**Staphylococcus aureus rbfA Ribosome-binding factor A**

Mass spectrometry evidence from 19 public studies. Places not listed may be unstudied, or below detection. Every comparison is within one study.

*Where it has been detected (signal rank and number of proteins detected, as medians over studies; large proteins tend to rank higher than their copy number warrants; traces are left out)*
• cultured cells: rank 450 of 1400 (17 studies, middle half 390 to 590)

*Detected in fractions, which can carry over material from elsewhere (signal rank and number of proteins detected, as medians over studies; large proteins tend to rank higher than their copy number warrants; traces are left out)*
• cultured cells, culture medium: rank 380 of 1400 (1 study)

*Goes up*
• crizotinib (0.5x MIC, 1 h) vs untreated [S. aureus Newman cultured in TSB]: 2.3-fold (n=3)
• 16 h vs 3 h of growth [secreted proteins from Staphylococcus aureus USA300 LAC cultures grown in TSB]: 1.6-fold (n=4)

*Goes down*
• A549 cell infection environment vs TSB medium [ciprofloxacin-resistant Staphylococcus aureus (strain NCTC 8325 background)]: 1.8-fold (n=3)
• A549 cell infection environment vs TSB medium [ciprofloxacin-sensitive Staphylococcus aureus (strain NCTC 8325 background)]: 1.6-fold (n=3)
• cefazolin (16 µg/mL) vs untreated [Staphylococcus aureus USA300 JE2 cultures in BHI broth]: 1.8-fold (n=3)
• growth in milk vs growth on BHI [Staphylococcus aureus JE2 (MRSA) cultures grown on agar]: 16-fold (n=5)
• growth in milk vs growth on bovine serum [Staphylococcus aureus JE2 (MRSA) cultures grown on agar]: 8.5-fold (n=5)
• TiO2 nanotube surface vs plain 3D-printed titanium surface [Staphylococcus aureus NCTC 8325 bacteria adhered to 3D-printed Ti-6Al-4V ELI surfaces for 8 h]: 1.6-fold (n=3)